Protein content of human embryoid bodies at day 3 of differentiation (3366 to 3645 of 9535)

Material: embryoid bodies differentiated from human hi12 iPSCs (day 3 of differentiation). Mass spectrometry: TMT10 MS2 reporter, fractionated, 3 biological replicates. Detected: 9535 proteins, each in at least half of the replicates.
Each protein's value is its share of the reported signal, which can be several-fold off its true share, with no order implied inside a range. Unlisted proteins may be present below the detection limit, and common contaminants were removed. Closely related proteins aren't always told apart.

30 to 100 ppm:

| gene | description |
| --- | --- |
| AARSD1 | Alanyl-tRNA editing protein Aarsd1 |
| ABL1 | Tyrosine-protein kinase ABL1 |
| ABLIM1 | Actin-binding LIM protein 1 |
| ABRAXAS2 | BRISC complex subunit Abraxas 2 |
| ACP1 | Low molecular weight phosphotyrosine protein phosphatase |
| ACSF2 | Medium-chain acyl-CoA ligase ACSF2, mitochondrial |
| ADA | Adenosine deaminase |
| ADI1 | Acireductone dioxygenase |
| AK1 | Adenylate kinase isoenzyme 1 |
| ALG2 | Alpha-1,3/1,6-mannosyltransferase ALG2 |
| ANKS1A | Ankyrin repeat and SAM domain-containing protein 1A |
| ANP32B | Acidic leucine-rich nuclear phosphoprotein 32 family member B |
| AP1G2 | AP-1 complex subunit gamma-like 2 |
| ARF5 | ADP-ribosylation factor 5 |
| ARG2 | Arginase-2, mitochondrial |
| ARHGAP21 | Rho GTPase-activating protein 21 |
| ARL14EP | ARL14 effector protein |
| ARMC1 | Armadillo repeat-containing protein 1 |
| ARMC9 | LisH domain-containing protein ARMC9 |
| ARVCF | Splicing regulator ARVCF |
| ATAD3A | ATPase family AAA domain-containing protein 3A |
| ATG7 | Ubiquitin-like modifier-activating enzyme ATG7 |
| ATP2A3 | Sarcoplasmic/endoplasmic reticulum calcium ATPase 3 |
| ATP5MC3/ATP5MC1/ATP5MC2 | ATP synthase F(0) complex subunit C3, mitochondrial |
| ATP6AP2 | Renin receptor |
| ATRN | Attractin |
| AUH | Methylglutaconyl-CoA hydratase, mitochondrial |
| AUP1 | Lipid droplet-regulating VLDL assembly factor AUP1 |
| BASP1 | Brain acid soluble protein 1 |
| BCAT2 | Branched-chain-amino-acid aminotransferase, mitochondrial |
| BIRC2 | Baculoviral IAP repeat-containing protein 2 |
| C9orf78 | Splicing factor C9orf78 |
| CAPN2 | Calpain-2 catalytic subunit |
| CCDC51 | Mitochondrial potassium channel |
| CCN2 | CCN family member 2 |
| CDCP1 | CUB domain-containing protein 1 |
| CDK7 | Cyclin-dependent kinase 7 |
| CDYL | Chromodomain Y-like protein |
| CEP290 | Centrosomal protein of 290 kDa |
| CETN2 | Centrin-2 |
| CFAP20 | Cilia- and flagella-associated protein 20 |
| CFAP298 | Cilia- and flagella-associated protein 298 |
| CFDP1 | Craniofacial development protein 1 |
| CHMP2A | Charged multivesicular body protein 2a |
| CIAO1 | Probable cytosolic iron-sulfur protein assembly protein CIAO1 |
| CLDN6 | Claudin-6 |
| CNPY2 | Protein canopy homolog 2 |
| CNPY3 | Protein canopy homolog 3 |
| COQ8A | Atypical kinase COQ8A, mitochondrial |
| COTL1 | Coactosin-like protein |
| COX5A | Cytochrome c oxidase subunit 5A, mitochondrial |
| COX6C | Cytochrome c oxidase subunit 6C |
| CSTB | Cystatin-B |
| CSTF2 | Cleavage stimulation factor subunit 2 |
| CTBP1 | C-terminal-binding protein 1 |
| CWC15 | Spliceosome-associated protein CWC15 homolog |
| CWC25 | Pre-mRNA-splicing factor CWC25 homolog |
| CYP20A1 | Cytochrome P450 20A1 |
| CZIB | CXXC motif containing zinc binding protein |
| DCP1B | mRNA-decapping enzyme 1B |
| DDAH2 | Putative hydrolase DDAH2 |
| DDX12P | Putative ATP-dependent DNA helicase DDX12 |
| DDX31 | ATP-dependent DNA helicase DDX31 |
| DDX3Y | ATP-dependent RNA helicase DDX3Y |
| DGKZ | Diacylglycerol kinase zeta |
| DHRS7B | Dehydrogenase/reductase SDR family member 7B |
| DNAJB11 | DnaJ homolog subfamily B member 11 |
| DNPEP | Aspartyl aminopeptidase |
| DPYSL4 | Dihydropyrimidinase-related protein 4 |
| DTD1 | D-aminoacyl-tRNA deacylase 1 |
| ECHDC1 | Ethylmalonyl-CoA decarboxylase |
| EFHD2 | EF-hand domain-containing protein D2 |
| EIF2AK3 | Eukaryotic translation initiation factor 2-alpha kinase 3 |
| EIF2B5 | Translation initiation factor eIF2B subunit epsilon |
| EIF4E2 | Eukaryotic translation initiation factor 4E type 2 |
| EIF6 | Eukaryotic translation initiation factor 6 |
| ELMOD2 | ELMO domain-containing protein 2 |
| ENSA | Alpha-endosulfine |
| EPB41L5 | Band 4.1-like protein 5 |
| ESRP2 | Epithelial splicing regulatory protein 2 |
| ETFDH | Electron transfer flavoprotein-ubiquinone oxidoreductase, mitochondrial |
| EXOSC1 | Exosome complex component CSL4 |
| EXOSC2 | Exosome complex component RRP4 |
| EXOSC4 | Exosome complex component RRP41 |
| EXTL2 | Exostosin-like 2 |
| FAM136A | Protein FAM136A |
| FAM162A | Protein FAM162A |
| FAM193A | Protein FAM193A |
| FBXL18 | F-box/LRR-repeat protein 18 |
| FECH | Ferrochelatase, mitochondrial |
| FHIP2A | FHF complex subunit HOOK interacting protein 2A |
| FZD7 | Frizzled-7 |
| GAP43 | Neuromodulin |
| GET3 | ATPase GET3 |
| GGCX | Vitamin K-dependent gamma-carboxylase |
| GMEB1 | Glucocorticoid modulatory element-binding protein 1 |
| GNAI3 | Guanine nucleotide-binding protein G(i) subunit alpha-3 |
| GNAO1 | Guanine nucleotide-binding protein G(o) subunit alpha |
| GRHL2 | Grainyhead-like protein 2 homolog |
| GTPBP2 | GTP-binding protein 2 |
| GTPBP6 | Putative GTP-binding protein 6 |
| GUK1 | Guanylate kinase |
| HAUS5 | HAUS augmin-like complex subunit 5 |
| HINT1 | Adenosine 5'-monophosphoramidase HINT1 |
| HOMER1 | Homer protein homolog 1 |
| HPF1 | Histone PARylation factor 1 |
| ICA1 | Islet cell autoantigen 1 |
| ICE1 | Little elongation complex subunit 1 |
| IDO1 | Indoleamine 2,3-dioxygenase 1 |
| IFT27 | Intraflagellar transport protein 27 homolog |
| IFT81 | Intraflagellar transport protein 81 homolog |
| IKBIP | Inhibitor of nuclear factor kappa-B kinase-interacting protein |
| IKBKB | Inhibitor of nuclear factor kappa-B kinase subunit beta |
| INTS12 | Integrator complex subunit 12 |
| ITSN2 | Intersectin-2 |
| JPH1 | Junctophilin-1 |
| JPT1 | Jupiter microtubule associated homolog 1 |
| KAT6B | Histone acetyltransferase KAT6B |
| KATNB1 | Katanin p80 WD40 repeat-containing subunit B1 |
| KDM5A | Lysine-specific demethylase 5A |
| KIF18A | Kinesin-like protein KIF18A |
| KNSTRN | Small kinetochore-associated protein |
| KSR1 | Kinase suppressor of Ras 1 |
| L3MBTL2 | Lethal(3)malignant brain tumor-like protein 2 |
| LACTB | Serine beta-lactamase-like protein LACTB, mitochondrial |
| LAD1 | Ladinin-1 |
| LDLR | Low-density lipoprotein receptor |
| LIMD1 | LIM domain-containing protein 1 |
| LIMD2 | LIM domain-containing protein 2 |
| LIMK2 | LIM domain kinase 2 |
| LRP2 | Low-density lipoprotein receptor-related protein 2 |
| LRRC42 | Leucine-rich repeat-containing protein 42 |
| MALT1 | Mucosa-associated lymphoid tissue lymphoma translocation protein 1 |
| MAP1A | Microtubule-associated protein 1A |
| MAP2K4 | Dual specificity mitogen-activated protein kinase kinase 4 |
| MAP2K7 | Dual specificity mitogen-activated protein kinase kinase 7 |
| MAPK8 | Mitogen-activated protein kinase 8 |
| MCUR1 | Mitochondrial calcium uniporter regulator 1 |
| MELK | Maternal embryonic leucine zipper kinase |
| METTL14 | N(6)-adenosine-methyltransferase non-catalytic subunit METTL14 |
| MGST1 | Microsomal glutathione S-transferase 1 |
| MINPP1 | Multiple inositol polyphosphate phosphatase 1 |
| MME | Neprilysin |
| MOSPD2 | Motile sperm domain-containing protein 2 |
| MRPL13 | Large ribosomal subunit protein uL13m |
| MRPL27 | Large ribosomal subunit protein bL27m |
| MRPL35 | Large ribosomal subunit protein bL35m |
| MSI1 | RNA-binding protein Musashi homolog 1 |
| MTCH2 | Mitochondrial carrier homolog 2 |
| MTX3 | Metaxin-3 |
| NAF1 | H/ACA ribonucleoprotein complex non-core subunit NAF1 |
| NCOA2 | Nuclear receptor coactivator 2 |
| NCSTN | Nicastrin |
| NDRG2 | Protein NDRG2 |
| NDUFA6 | NADH dehydrogenase [ubiquinone] 1 alpha subcomplex subunit 6 |
| NDUFS4 | NADH dehydrogenase [ubiquinone] iron-sulfur protein 4, mitochondrial |
| NEFM | Neurofilament medium polypeptide |
| NFKB2 | Nuclear factor NF-kappa-B p100 subunit |
| NHSL3 | NHS-like protein 3 |
| NIBAN1 | Protein Niban 1 |
| NIT1 | Deaminated glutathione amidase |
| NME3 | Nucleoside diphosphate kinase 3 |
| NRP2 | Neuropilin-2 |
| NSD3 | Histone-lysine N-methyltransferase NSD3 |
| NT5C3A | Cytosolic 5'-nucleotidase 3A |
| NT5DC3 | 5'-nucleotidase domain-containing protein 3 |
| NTPCR | Cancer-related nucleoside-triphosphatase |
| NUDT16L1 | Tudor-interacting repair regulator protein |
| NUMB | Protein numb homolog |
| OCIAD1 | OCIA domain-containing protein 1 |
| ORC6 | Origin recognition complex subunit 6 |
| OTULIN | Ubiquitin thioesterase otulin |
| P3H3 | Prolyl 3-hydroxylase 3 |
| PAK4 | Serine/threonine-protein kinase PAK 4 |
| PARP2 | Poly [ADP-ribose] polymerase 2 |
| PCYT1A | Choline-phosphate cytidylyltransferase A |
| PCYT1B | Choline-phosphate cytidylyltransferase B |
| PDCD6 | Programmed cell death protein 6 |
| PDPK1/PDPK2P | 3-phosphoinositide-dependent protein kinase 1 |
| PEX14 | Peroxisomal membrane protein PEX14 |
| PEX19/DCAF8 | Peroxisomal biogenesis factor 19 |
| PGLS | 6-phosphogluconolactonase |
| PICALM | Phosphatidylinositol-binding clathrin assembly protein |
| PIKFYVE | 1-phosphatidylinositol 3-phosphate 5-kinase |
| PLD3 | 5'-3' exonuclease PLD3 |
| PLPBP | Pyridoxal phosphate homeostasis protein |
| POLE2 | DNA polymerase epsilon subunit 2 |
| POLR2C | DNA-directed RNA polymerase II subunit RPB3 |
| POLR3G | DNA-directed RNA polymerase III subunit RPC7 |
| POMK | Protein O-mannose kinase |
| POU2F1 | POU domain, class 2, transcription factor 1 |
| PPM1H | Protein phosphatase 1H |
| PPP2R5A | Serine/threonine-protein phosphatase 2A 56 kDa regulatory subunit alpha isoform |
| PRDM14 | PR domain zinc finger protein 14 |
| PRKAA1 | 5'-AMP-activated protein kinase catalytic subunit alpha-1 |
| PRKAR2B | cAMP-dependent protein kinase type II-beta regulatory subunit |
| PRKCA | Protein kinase C alpha type |
| PRPF18 | Pre-mRNA-splicing factor 18 |
| PRR12 | Proline-rich protein 12 |
| PSMD9 | 26S proteasome non-ATPase regulatory subunit 9 |
| PTCD1 | Pentatricopeptide repeat-containing protein 1, mitochondrial |
| PTGFRN | Prostaglandin F2 receptor negative regulator |
| PTPRG | Receptor-type tyrosine-protein phosphatase gamma |
| PURB | Transcriptional regulator protein Pur-beta |
| PYGM | Glycogen phosphorylase, muscle form |
| QKI | KH domain-containing RNA-binding protein QKI |
| QNG1 | Queuosine 5'-phosphate N-glycosylase/hydrolase |
| QPRT | Nicotinate-nucleotide pyrophosphorylase [carboxylating] |
| QTRT2 | Queuine tRNA-ribosyltransferase accessory subunit 2 |
| RAB23 | Ras-related protein Rab-23 |
| RAB3D | Ras-related protein Rab-3D |
| RAB9A | Ras-related protein Rab-9A |
| RAC1 | Ras-related C3 botulinum toxin substrate 1 |
| RBM45 | RNA-binding protein 45 |
| RCHY1 | RING finger and CHY zinc finger domain-containing protein 1 |
| REEP5 | Receptor expression-enhancing protein 5 |
| RIDA | 2-iminobutanoate/2-iminopropanoate deaminase |
| RIGI | Antiviral innate immune response receptor RIG-I |
| RNF31 | E3 ubiquitin-protein ligase RNF31 |
| RNGTT | mRNA-capping enzyme |
| RPAP2 | Putative RNA polymerase II subunit B1 CTD phosphatase RPAP2 |
| RRAGA/RRAGB | Ras-related GTP-binding protein A |
| RRP7A | Ribosomal RNA-processing protein 7 homolog A |
| RSBN1L | Lysine-specific demethylase RSBN1L |
| S100A11 | Protein S100-A11 |
| SAAL1 | Protein SAAL1 |
| SDE2 | Splicing regulator SDE2 |
| SDF2 | Stromal cell-derived factor 2 |
| SEC22B | Vesicle-trafficking protein SEC22b |
| SERPINB1 | Leukocyte elastase inhibitor |
| SF3B6 | Splicing factor 3B subunit 6 |
| SFRP2 | Secreted frizzled-related protein 2 |
| SH3GLB2 | Endophilin-B2 |
| SHC1 | SHC-transforming protein 1 |
| SLC25A29 | Mitochondrial basic amino acids transporter |
| SLC27A4 | Long-chain fatty acid transport protein 4 |
| SMAP | Small acidic protein |
| SMG7 | Nonsense-mediated mRNA decay factor SMG7 |
| SMNDC1 | Survival of motor neuron-related-splicing factor 30 |
| SNAPC4 | snRNA-activating protein complex subunit 4 |
| SNCG | Gamma-synuclein |
| SNRPB2 | U2 small nuclear ribonucleoprotein B'' |
| SNTB1 | Beta-1-syntrophin |
| SNX9 | Sorting nexin-9 |
| SP3 | Transcription factor Sp3 |
| SPG11 | Spatacsin |
| SRCAP | Helicase SRCAP |
| SRP19 | Signal recognition particle 19 kDa protein |
| SRSF4 | Serine/arginine-rich splicing factor 4 |
| SSR1 | Translocon-associated protein subunit alpha |
| SSU72 | RNA polymerase II subunit A C-terminal domain phosphatase SSU72 |
| STAT6 | Signal transducer and activator of transcription 6 |
| SUGP1 | SURP and G-patch domain-containing protein 1 |
| SUMF2 | Inactive C-alpha-formylglycine-generating enzyme 2 |
| SYNJ2BP-COX16 | Cytochrome c oxidase assembly protein COX16 homolog, mitochondrial |
| TACC2 | Transforming acidic coiled-coil-containing protein 2 |
| TAF4 | Transcription initiation factor TFIID subunit 4 |
| TAF5 | Transcription initiation factor TFIID subunit 5 |
| TBCC | Tubulin-specific chaperone C |
| TGOLN2 | Trans-Golgi network integral membrane protein 2 |
| TLE1 | Transducin-like enhancer protein 1 |
| TMA7/TMA7B | Translation machinery-associated protein 7 |
| TOLLIP | Toll-interacting protein |
| TP53BP2 | Apoptosis-stimulating of p53 protein 2 |
| TRIM5 | Tripartite motif-containing protein 5 |
| TRNAU1AP | tRNA selenocysteine 1-associated protein 1 |
| TRUB1 | Pseudouridylate synthase TRUB1 |
| TTC19 | Tetratricopeptide repeat protein 19, mitochondrial |
| TTI1 | TELO2-interacting protein 1 homolog |
| TYMS | Thymidylate synthase |
| UAP1 | UDP-N-acetylhexosamine pyrophosphorylase |
| UBL5 | Ubiquitin-like protein 5 |
| UCKL1 | Uridine-cytidine kinase-like 1 |
| UIMC1 | BRCA1-A complex subunit RAP80 |
| UNC119B | Protein unc-119 homolog B |
| VPS36 | Vacuolar protein-sorting-associated protein 36 |
| WDFY1 | WD repeat and FYVE domain-containing protein 1 |
| WDR6 | tRNA (34-2'-O)-methyltransferase regulator WDR6 |
| WDR89 | WD repeat-containing protein 89 |
| ZNF668 | Zinc finger protein 668 |